Proteins released by human U251 glioblastoma cells into serum-free medium

U251 is a widely used human glioblastoma cell line. Proteins were collected from its conditioned serum-free culture medium, precipitated, digested with trypsin and identified by label-free LC-MS/MS. The result is the set of proteins the cells secrete or shed.

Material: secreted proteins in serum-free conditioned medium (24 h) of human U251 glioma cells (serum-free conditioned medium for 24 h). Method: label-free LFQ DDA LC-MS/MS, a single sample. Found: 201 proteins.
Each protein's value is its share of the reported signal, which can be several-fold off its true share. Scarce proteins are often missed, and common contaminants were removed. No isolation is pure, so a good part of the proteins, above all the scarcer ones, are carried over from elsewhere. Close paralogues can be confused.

Tenascin (TNC): 12%, annotated in: secreted and extracellular space; SPARC (SPARC): 8.7%, annotated in: secreted and extracellular space; Collagen alpha-1(VI) chain (COL6A1): 6.4%, annotated in: secreted and extracellular space; Actin, cytoplasmic 2 (ACTG1/ACTB): 4.7%, annotated in: cytoplasm and cytoskeleton; Galectin-3-binding protein (LGALS3BP): 4.1%, annotated in: secreted and extracellular space; Transforming growth factor-beta-induced protein ig-h3 (TGFBI): 4%, annotated in: secreted and extracellular space; Fibronectin (FN1): 3%, annotated in: secreted and extracellular space; Clusterin (CLU): 2.8%, annotated in: secreted and cytoplasm; Collagen alpha-2(I) chain (COL1A2): 2.7%, annotated in: secreted and extracellular space; Vimentin (VIM): 2.6%, annotated in: cytoplasm and cytoskeleton; 72 kDa type IV collagenase (MMP2): 2.1%, annotated in: secreted and extracellular space; Plasminogen activator inhibitor 1 (SERPINE1): 1.9%, annotated in: secreted; Tissue-type plasminogen activator (PLAT): 1.8%, annotated in: secreted and extracellular space; Collagen alpha-1(XII) chain (COL12A1): 1.8%, annotated in: secreted and extracellular space; Bone morphogenetic protein 1 (BMP1): 1.7%, annotated in: Golgi and secreted; Osteopontin (SPP1): 1.6%, annotated in: secreted; Glyceraldehyde-3-phosphate dehydrogenase (GAPDH): 1.4%, annotated in: cytoplasm and cytosol; Calsyntenin-1 (CLSTN1): 1.4%, annotated in: postsynaptic cell membrane and endoplasmic reticulum; Pyruvate kinase PKM (PKM): 1.3%, annotated in: cytoplasm and nucleus; Thrombospondin-1 (THBS1): 1.2%, annotated in: secreted and cell surface; Insulin-like growth factor-binding protein 5 (IGFBP5): 1.2%, annotated in: secreted and cytoplasm; Lysyl oxidase homolog 2 (LOXL2): 1.2%, annotated in: secreted and extracellular space; Peroxidasin homolog (PXDN): 1.2%, annotated in: secreted and extracellular space; Alpha-enolase (ENO1): 0.93%, annotated in: cytoplasm and cell membrane; Profilin-1 (PFN1): 0.84%, annotated in: cytoplasm and cytoskeleton; Filamin-A (FLNA): 0.84%, annotated in: cytoplasm and cell cortex; Metalloproteinase inhibitor 1 (TIMP1): 0.78%, annotated in: secreted; Sulfhydryl oxidase 1 (QSOX1): 0.78%, annotated in: Golgi and secreted.
Annexin A2 (ANXA2/ANXA2P2): 0.7%, annotated in: secreted and extracellular space; Insulin-like growth factor-binding protein 2 (IGFBP2): 0.67%, annotated in: secreted; Peptidyl-prolyl cis-trans isomerase B (PPIB): 0.67%, annotated in: virion and endoplasmic reticulum; Moesin (MSN): 0.65%, annotated in: cell membrane and cytoplasm; Nidogen-1 (NID1): 0.64%, annotated in: secreted and extracellular space; Nucleobindin-1 (NUCB1): 0.61%, annotated in: Golgi and cytoplasm; CD44 antigen (CD44): 0.61%, annotated in: cell membrane and cell projection; Insulin-like growth factor-binding protein 7 (IGFBP7): 0.54%, annotated in: secreted; Agrin (AGRN): 0.53%, annotated in: secreted and extracellular space; Peptidyl-prolyl cis-trans isomerase A (PPIA): 0.5%, annotated in: cytoplasm and secreted; Transgelin-2 (TAGLN2): 0.48%; EGF-like repeat and discoidin I-like domain-containing protein 3 (EDIL3): 0.44%, annotated in: secreted; Laminin subunit gamma-1 (LAMC1): 0.43%, annotated in: secreted and extracellular space; Heat shock protein HSP 90-beta (HSP90AB1): 0.43%, annotated in: cytoplasm and melanosome; Procollagen-lysine,2-oxoglutarate 5-dioxygenase 1 (PLOD1): 0.42%, annotated in: rough endoplasmic reticulum membrane; Amyloid-beta precursor protein (APP): 0.42%, annotated in: cell membrane and membrane; Prosaposin (PSAP): 0.39%, annotated in: lysosome and secreted; Heat shock cognate 71 kDa protein (HSPA8): 0.37%, annotated in: cytoplasm and melanosome; Urokinase-type plasminogen activator (PLAU): 0.36%, annotated in: secreted; Putative elongation factor 1-alpha-like 3 (EEF1A1P5/EEF1A1): 0.36%, annotated in: cytoplasm; Cofilin-1 (CFL1): 0.34%, annotated in: nucleus and cytoplasm; Laminin subunit alpha-4 (LAMA4): 0.34%, annotated in: secreted and extracellular space; Laminin subunit beta-2 (LAMB2): 0.33%, annotated in: secreted and extracellular space; Dystroglycan 1 (DAG1): 0.33%, annotated in: secreted and extracellular space; Glutathione S-transferase P (GSTP1): 0.3%, annotated in: cytoplasm and mitochondrion; Peroxiredoxin-1 (PRDX1): 0.29%, annotated in: cytoplasm and melanosome; Dickkopf-related protein 3 (DKK3): 0.29%, annotated in: secreted; Alpha-actinin-4 (ACTN4): 0.29%, annotated in: nucleus and cytoplasm.
Annexin A1 (ANXA1): 0.28%, annotated in: nucleus and cytoplasm; Sushi repeat-containing protein SRPX (SRPX): 0.28%, annotated in: cell surface; Phosphoglycerate kinase 1 (PGK1): 0.27%, annotated in: cytoplasm and cytosol; 14-3-3 protein zeta/delta (YWHAZ): 0.26%, annotated in: cytoplasm and melanosome; Elongation factor 1-gamma (EEF1G): 0.26%; Thioredoxin (TXN): 0.26%, annotated in: nucleus and cytoplasm; Disintegrin and metalloproteinase domain-containing protein 9 (ADAM9): 0.25%, annotated in: cell membrane and secreted; Plasma alpha-L-fucosidase (FUCA2): 0.25%, annotated in: secreted; Collagen alpha-2(V) chain (COL5A2): 0.25%, annotated in: secreted and extracellular space; Ubiquitin carboxyl-terminal hydrolase isozyme L1 (UCHL1): 0.25%, annotated in: cytoplasm and endoplasmic reticulum; Cathepsin D (CTSD): 0.24%, annotated in: lysosome and melanosome; Golgi membrane protein 1 (GOLM1): 0.23%, annotated in: Golgi; Fructose-bisphosphate aldolase A (ALDOA): 0.21%, annotated in: cytoplasm and myofibril; Metalloproteinase inhibitor 2 (TIMP2): 0.2%, annotated in: secreted; Protein FAM3C (FAM3C): 0.2%, annotated in: secreted and cytoplasmic vesicle; Collagen alpha-1(V) chain (COL5A1): 0.19%, annotated in: secreted and extracellular space; Complement factor I (CFI): 0.18%, annotated in: secreted and extracellular space; Tubulin beta chain (TUBB): 0.18%, annotated in: cytoplasm and cytoskeleton; Versican core protein (VCAN): 0.17%, annotated in: secreted and extracellular space; Semaphorin-3A (SEMA3A): 0.17%, annotated in: secreted; Heat shock protein HSP 90-alpha (HSP90AA1): 0.17%, annotated in: nucleus and cytoplasm; 45 kDa calcium-binding protein (SDF4): 0.17%, annotated in: Golgi and cytoplasm; Glucose-6-phosphate isomerase (GPI): 0.17%, annotated in: cytoplasm and secreted; CD109 antigen (CD109): 0.16%, annotated in: cell membrane; Vitamin K-dependent protein S (PROS1): 0.16%, annotated in: secreted; Collagen alpha-1(XVIII) chain (COL18A1): 0.16%, annotated in: secreted and extracellular space; 14-3-3 protein epsilon (YWHAE): 0.16%, annotated in: nucleus and cytoplasm; Nestin (NES): 0.16%.
Transitional endoplasmic reticulum ATPase (VCP): 0.15%, annotated in: cytoplasm and cytosol; Fibulin-1 (FBLN1): 0.15%; Laminin subunit beta-1 (LAMB1): 0.14%, annotated in: secreted and extracellular space; Collagen alpha-2(IV) chain (COL4A2): 0.14%, annotated in: secreted and extracellular space; Follistatin-related protein 1 (FSTL1): 0.14%, annotated in: secreted; Thymosin beta-4 (TMSB4X): 0.14%, annotated in: cytoplasm and cytoskeleton; Serine protease 23 (PRSS23): 0.13%, annotated in: secreted; Histone H2B type 1-L (H2BC13/H2BC14/H2BC15/…): 0.12%, annotated in: nucleus and chromosome; L-lactate dehydrogenase B chain (LDHB): 0.12%, annotated in: cytoplasm and mitochondrion; Phosphoglycerate mutase 1 (PGAM1): 0.11%; Filamin-B (FLNB): 0.11%, annotated in: cytoplasm and cell cortex; Tripeptidyl-peptidase 1 (TPP1): 0.1%, annotated in: lysosome and melanosome; Thrombospondin-2 (THBS2): 0.1%; Tyrosine-protein kinase receptor UFO (AXL): 0.099%, annotated in: cell membrane; Tubulin alpha-1B chain (TUBA1B/TUBA1C/TUBA1A/…): 0.094%, annotated in: cytoplasm and cytoskeleton; Vinculin (VCL): 0.093%, annotated in: cell membrane and cell junction; Elongation factor 2 (EEF2): 0.093%, annotated in: cytoplasm and nucleus; Tropomyosin alpha-4 chain (TPM4): 0.092%, annotated in: cytoplasm and cytoskeleton; Importin subunit beta-1 (KPNB1): 0.09%, annotated in: cytoplasm and nucleus; Beta-2-microglobulin (B2M): 0.09%, annotated in: secreted and cell surface; Rab GDP dissociation inhibitor beta (GDI2): 0.089%, annotated in: cytoplasm and membrane; Cadherin-2 (CDH2): 0.087%, annotated in: cell membrane and sarcolemma; Myosin-9 (MYH9): 0.083%, annotated in: cytoplasm and cytoskeleton; Nucleoside diphosphate kinase B (NME2/NME2P1): 0.08%, annotated in: cytoplasm and cell projection; Myosin light polypeptide 6 (MYL6): 0.079%; Transketolase (TKT): 0.076%; WD repeat-containing protein 1 (WDR1): 0.072%, annotated in: cytoplasm and cytoskeleton; Protein disulfide-isomerase (P4HB): 0.07%, annotated in: endoplasmic reticulum and melanosome.
Renin receptor (ATP6AP2): 0.07%, annotated in: endoplasmic reticulum and lysosome; Gelsolin (GSN): 0.07%, annotated in: cytoplasm and cytoskeleton; Lumican (LUM): 0.07%, annotated in: secreted and extracellular space; Laminin subunit alpha-5 (LAMA5): 0.068%, annotated in: secreted and extracellular space; Interleukin enhancer-binding factor 3 (ILF3): 0.068%, annotated in: nucleus and nucleolus; EGF-containing fibulin-like extracellular matrix protein 1 (EFEMP1): 0.066%, annotated in: secreted and extracellular space; Calsyntenin-3 (CLSTN3): 0.063%, annotated in: postsynaptic cell membrane and endoplasmic reticulum; Serine protease HTRA1 (HTRA1): 0.063%, annotated in: cell membrane and secreted; Triosephosphate isomerase (TPI1): 0.063%, annotated in: cytoplasm; Tropomyosin alpha-3 chain (TPM3): 0.063%, annotated in: cytoplasm and cytoskeleton; Large ribosomal subunit protein P2 (RPLP2): 0.062%; Vesicular integral-membrane protein VIP36 (LMAN2): 0.062%, annotated in: endoplasmic reticulum and Golgi; Plastin-3 (PLS3): 0.061%, annotated in: cytoplasm; Beta-hexosaminidase subunit alpha (HEXA): 0.06%, annotated in: lysosome; Clathrin heavy chain 1 (CLTC): 0.059%, annotated in: cytoplasmic vesicle membrane and membrane; Collagen alpha-1(XIV) chain (COL14A1): 0.058%, annotated in: secreted and extracellular space; Chloride intracellular channel protein 1 (CLIC1): 0.058%, annotated in: nucleus and cytoplasm; Extracellular matrix protein 1 (ECM1): 0.057%, annotated in: secreted and extracellular space; Peroxiredoxin-6 (PRDX6): 0.053%, annotated in: cytoplasm and lysosome; Cadherin-4 (CDH4): 0.053%, annotated in: cell membrane; Collagen alpha-1(I) chain (COL1A1): 0.053%, annotated in: secreted and extracellular space; Latent-transforming growth factor beta-binding protein 4 (LTBP4): 0.053%, annotated in: secreted and extracellular space; Multifunctional procollagen lysine hydroxylase and glycosyltransferase LH3 (PLOD3): 0.05%, annotated in: rough endoplasmic reticulum and endoplasmic reticulum; Nucleophosmin (NPM1): 0.05%, annotated in: nucleus and nucleolus; Obg-like ATPase 1 (OLA1): 0.049%, annotated in: cytoplasm and nucleus; Cystatin-C (CST3): 0.046%, annotated in: secreted; Glypican-1 (GPC1): 0.045%, annotated in: cell membrane and endosome; Prolyl 3-hydroxylase 1 (P3H1): 0.045%, annotated in: endoplasmic reticulum and secreted.
Calponin-3 (CNN3): 0.044%; Rho GDP-dissociation inhibitor 1 (ARHGDIA): 0.044%, annotated in: cytoplasm; Insulin-like growth factor-binding protein 6 (IGFBP6): 0.043%, annotated in: secreted; Peptidyl-prolyl cis-trans isomerase C (PPIC): 0.043%, annotated in: cytoplasm; 14-3-3 protein gamma (YWHAG): 0.042%, annotated in: cytoplasm and cytosol; Sushi repeat-containing protein SRPX2 (SRPX2): 0.041%, annotated in: secreted and cytoplasm; Peroxiredoxin-2 (PRDX2): 0.04%, annotated in: cytoplasm; Secreted frizzled-related protein 1 (SFRP1): 0.039%, annotated in: secreted; Reticulocalbin-1 (RCN1): 0.038%, annotated in: endoplasmic reticulum; Heterogeneous nuclear ribonucleoproteins A2/B1 (HNRNPA2B1): 0.038%, annotated in: nucleus and nucleoplasm; Fatty acid synthase (FASN): 0.038%, annotated in: cytoplasm and melanosome; Dickkopf-related protein 1 (DKK1): 0.038%, annotated in: secreted; CD166 antigen (ALCAM): 0.036%, annotated in: cell membrane and cell projection; Polyubiquitin-C (UBC/UBB/RPS27A): 0.035%, annotated in: cytoplasm and nucleus; Endoplasmic reticulum chaperone BiP (HSPA5): 0.035%, annotated in: endoplasmic reticulum and melanosome; Eukaryotic initiation factor 4A-I (EIF4A1/EIF4A2): 0.035%, annotated in: cytoplasm and perinuclear region; Talin-1 (TLN1): 0.035%, annotated in: cell projection and ruffle membrane; Beta-1,4-galactosyltransferase 1 (B4GALT1): 0.034%, annotated in: Golgi and cell membrane; Syntenin-1 (SDCBP): 0.034%, annotated in: cell junction and focal adhesion; Cadherin-11 (CDH11): 0.033%, annotated in: cell membrane; Adenosylhomocysteinase (AHCY): 0.032%, annotated in: cytoplasm and melanosome; DBH-like monooxygenase protein 1 (MOXD1): 0.031%, annotated in: endoplasmic reticulum; Semaphorin-3C (SEMA3C): 0.031%, annotated in: secreted; Heparan sulfate glucosamine 3-O-sulfotransferase 3A1 (HS3ST3A1/HS3ST3B1): 0.031%, annotated in: Golgi; Beta-1,4-glucuronyltransferase 1 (B4GAT1): 0.03%, annotated in: Golgi; Alpha-mannosidase 2 (MAN2A1): 0.028%, annotated in: Golgi; Ubiquitin-like modifier-activating enzyme 1 (UBA1): 0.028%, annotated in: cytoplasm and mitochondrion; Amyloid beta precursor like protein 2 (APLP2): 0.028%, annotated in: cell membrane and nucleus.
Thioredoxin reductase 1, cytoplasmic (TXNRD1): 0.028%, annotated in: cytoplasm and nucleus; Heat shock 70 kDa protein 1B (HSPA1B/HSPA1A): 0.027%, annotated in: cytoplasm and cytoskeleton; Fatty acid-binding protein, brain (FABP7): 0.027%, annotated in: cytoplasm; Alpha-galactosidase A (GLA): 0.023%, annotated in: lysosome; Tetranectin (CLEC3B): 0.023%, annotated in: secreted; Glucose-6-phosphate 1-dehydrogenase (G6PD): 0.023%, annotated in: cytoplasm and cytosol; Exostosin-like 2 (EXTL2): 0.022%, annotated in: endoplasmic reticulum and secreted; Phosphatidylethanolamine-binding protein 1 (PEBP1): 0.022%, annotated in: cytoplasm; Palmitoyl-protein thioesterase 1 (PPT1): 0.022%, annotated in: lysosome and secreted; Beta-1,4-galactosyltransferase 4 (B4GALT4): 0.02%, annotated in: Golgi and secreted; Heterogeneous nuclear ribonucleoprotein K (HNRNPK): 0.019%, annotated in: cytoplasm and nucleus; Polypyrimidine tract-binding protein 1 (PTBP1): 0.019%, annotated in: nucleus; Fibrillin-1 (FBN1): 0.018%, annotated in: secreted and extracellular space; Exportin-2 (CSE1L): 0.017%, annotated in: cytoplasm and nucleus; Glypican-4 (GPC4/GPC6): 0.017%, annotated in: cell membrane and secreted; Lysyl oxidase homolog 1 (LOXL1): 0.017%, annotated in: secreted and extracellular space; Prostaglandin F2 receptor negative regulator (PTGFRN): 0.016%, annotated in: endoplasmic reticulum and Golgi; Protein S100-A11 (S100A11): 0.016%, annotated in: cytoplasm and nucleus; Myristoylated alanine-rich C-kinase substrate (MARCKS): 0.015%, annotated in: cell membrane and cytoplasm; Vesicle-trafficking protein SEC22b (SEC22B): 0.014%, annotated in: endoplasmic reticulum and Golgi; 6-phosphogluconolactonase (PGLS): 0.012%, annotated in: cytoplasm; MAM domain-containing protein 2 (MAMDC2): 0.012%, annotated in: secreted and extracellular space; Teneurin-2 (TENM2): 0.011%, annotated in: cell membrane and presynaptic cell membrane; Cathepsin B (CTSB): 0.01%, annotated in: lysosome and melanosome; Disintegrin and metalloproteinase domain-containing protein 10 (ADAM10): 0.01%, annotated in: cell membrane and Golgi; Matrix Gla protein (MGP): 0.0087%, annotated in: secreted; Protein-L-isoaspartate(D-aspartate) O-methyltransferase (PCMT1): 0.007%, annotated in: cytoplasm and cytosol; Guanine nucleotide-binding protein G(i) subunit alpha-2 (GNAI2/GNAS/GNAL/…): 0.0048%, annotated in: cytoplasm and cytoskeleton.
Poliovirus receptor (PVR): 0.0046%, annotated in: cell membrane and secreted; Carboxypeptidase Q (CPQ): 0.0045%, annotated in: endoplasmic reticulum and Golgi; Inactive tyrosine-protein kinase 7 (PTK7): 0.0028%, annotated in: membrane and cell junction; Tropomyosin alpha-1 chain (TPM1): 0.0024%; Actin-related protein 2/3 complex subunit 1A (A0A1W2PNV4): 0.00084%.

Tenascin, SPARC and collagen VI head the list, together with other matrix proteins such as fibronectin, collagen XII and laminins. Components of the plasminogen activation system are present: plasminogen activator inhibitor 1 and tissue-type plasminogen activator rank highly, while urokinase-type plasminogen activator ranks much lower. Osteopontin and clusterin are also prominent.